**Homo sapiens Solute carrier family 2, facilitated glucose transporter member 4 (SLC2A4)**

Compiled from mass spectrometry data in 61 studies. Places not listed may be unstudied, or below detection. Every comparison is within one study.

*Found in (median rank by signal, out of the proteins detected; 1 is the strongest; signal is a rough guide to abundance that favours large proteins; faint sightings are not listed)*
- left ventricle myocardium; #390 of 2700 (1 study)
- right ventricle myocardium; #460 of 2600 (1 study)
- interventricular septum; #1200 of 5400 (1 study)
- right atrial appendage; #1100 of 3900 (1 study)
- heart; #1100 of 4200 (3 studies, 1100 to 1200)
- heart left ventricle; #1200 of 4300 (4 studies, 820 to 3200)
- blood; #1300 of 3400 (1 study)
- skeletal muscle fibers; #1100 of 2600 (2 studies)
- left ventricle; #1500 of 5000 (5 studies, 1000 to 2500)
- soleus muscle; #2000 of 4700 (2 studies, 1900 to 2000)
- adipocytes; #1800 of 3700 (2 studies, 1700 to 1900)
- subcutaneous adipose tissue; #2000 of 4800 (2 studies, 630 to 3400)
- myocardium; #1600 of 2800 (1 study)
- skeletal muscle; #1800 of 3200 (7 studies, 850 to 2800)
- iris; #1700 of 2800 (1 study)
- cardiac organoids; #2200 of 3900 (1 study)
- left atrium; #2800 of 5300 (1 study)
- thoracic aorta; #3400 of 6800 (1 study)
- cultured adipocytes; #3300 of 6000 (1 study)
- right atrium; #3100 of 5200 (2 studies, 2600 to 3600)
- breast; #3800 of 7300 (1 study)
- adrenal gland; #4200 of 6900 (2 studies, 4000 to 4300)
- iPSC-derived cardiomyocytes; #4500 of 6500 (3 studies, 2100 to 6400)
- KYSE-270 cells; #5400 of 8300 (1 study)
- iPSC-derived retinal pigment epithelium; #5200 of 7600 (1 study)

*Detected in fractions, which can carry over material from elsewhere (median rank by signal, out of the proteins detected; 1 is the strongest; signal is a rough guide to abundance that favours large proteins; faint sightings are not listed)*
- adipocytes, extracellular vesicles; #140 of 920 (1 study)
- adipocytes, mitochondria; #590 of 2000 (1 study)

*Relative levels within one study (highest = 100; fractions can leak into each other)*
- LC4-1 cells 100, NALM-6 cells 99, MHH-CALL-2 cells 99, Kasumi-2 cells 69, down to ALL-SIL cells 17

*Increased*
- FACS-sorted erythroid cells from in vitro differentiation of human CD34+ hematopoietic stem and progenitor cells | polychromatophilic stage vs late basophilic stage | 1.5x (n=4)
- FACS-sorted erythroid cells from in vitro differentiation of human CD34+ hematopoietic stem and progenitor cells | orthochromatic stage vs polychromatophilic stage | 2.5x (n=4)
- patient-derived GNS166 glioma stem cells cultured as adherent neural stem cell cultures | 5 µM FRB44 vs untreated | quantified only in FRB44 (n=4)
- patient-derived GNS166 glioma stem cells cultured as adherent neural stem cell cultures | 5 µM FRB56 vs untreated | quantified only in FRB56 (n=4)
- human iPSC-derived cardiomyocytes | day 60 vs day 5 of maturation, wild type | quantified only in WT day 60 flat (n=3)
- human iPSC-derived cardiomyocytes | day 60 vs day 5 of maturation, cTnC D65A mutant | quantified only in D65A day 60 flat (n=3)
- lysosomes isolated by Lyso-IP from human K562 CRISPRi cells (total lysosomal extract) | ATP6V1E1 knockdown vs non-targeting control | 1.3x (n=3)
- human LNCaP prostate cancer cells vs human RWPE-1 benign prostate epithelial cells | LNCaP prostate cancer cells vs benign RWPE-1 cells, both in MEM | quantified only in LNCaP (n=3)
- human LNCaP cells grown in charcoal-stripped serum medium | 10 nM R1881 vs ethanol vehicle | 2.4x (n=3)

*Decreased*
- engineered cardiac microtissues from human embryonic stem cell-derived cardiomyocytes and fibroblasts | hESC-macrophage engraftment vs no macrophages, day 3 | 1.5x (n=7)
- brain microvessels isolated from post-mortem human cortex | development group (neonates and infants) vs children and adults | 5.5x (n=10)
- human HEK293T cells | chronic heat stress 39 °C for 1 day vs 37 °C, Hsp90α knockout | 1.6x (n=3)
- human iPSC-derived cells carrying doxycycline-inducible NGN2, cultured feeder-free | day 7 of neuronal induction vs undifferentiated iPSCs | quantified only in iPSC (n=3)
- human iPSC-derived cells carrying doxycycline-inducible NGN2, cultured feeder-free | day 14 of neuronal induction vs undifferentiated iPSCs | quantified only in iPSC (n=3)
- membrane proteins from human lung adenocarcinoma cell lines | CL1-5 cell line vs CL1-0 cell line | 2x (n=3)
- in vitro differentiated human SGBS adipocytes | 10 µM TBBPA vs DMSO (8 days) | 2x (n=4)
- in vitro differentiated human SGBS adipocytes | 10 µM TCBPA vs DMSO (8 days) | 2.6x (n=4)
- human SH-SY5Y neuroblastoma cells | differentiated vs undifferentiated, wild type | quantified only in Undiff WT (n=3)

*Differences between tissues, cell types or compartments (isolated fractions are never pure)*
- Homo sapiens extracellular vesicles | adipocyte-fraction EVs vs stromal vascular fraction EVs | 12x higher (n=11)
- Homo sapiens | primary adipocytes vs stromal vascular fraction | 2x higher (n=7)
- cortical brain tissue of healthy adult humans | isolated cerebral vessels vs bulk cortical tissue | 58x higher (n=4)
- Homo sapiens | whole adipose tissue vs stromal vascular fraction | 2x higher (n=7)

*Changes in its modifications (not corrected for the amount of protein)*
- S488 phosphorylation (P14672): FACS-sorted erythroid cells from in vitro differentiation of human CD34+ hematopoietic stem and progenitor cells | orthochromatic stage vs polychromatophilic stage | 3.9x higher (n=4)
- S488 phosphorylation (P14672): differentiated human SGBS adipocytes at day 12 | 2 µM rosiglitazone vs solvent control | 21x higher (n=4)
- S488 phosphorylation (P14672): differentiated human SGBS adipocytes at day 12 vs human SGBS preadipocytes | differentiated adipocytes (solvent) vs preadipocytes | quantified only in solvent (n=4)